Title: Chlorocebus sabaeus Dynactin subunit 4 (A0A0D9RFZ9)

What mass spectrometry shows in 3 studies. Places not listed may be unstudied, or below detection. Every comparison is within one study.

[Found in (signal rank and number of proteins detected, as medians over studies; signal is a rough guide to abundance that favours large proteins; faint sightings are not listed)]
- COS-7 cells — no. 2800 of 7900 (1 study)
- Vero E6 cells (Chlorocebus sabaeus with Severe acute respiratory syndrome coronavirus 2) — no. 3100 of 5300 (2 studies, 1900 to 4200)
- Vero E6 cells — no. 4300 of 6100 (1 study)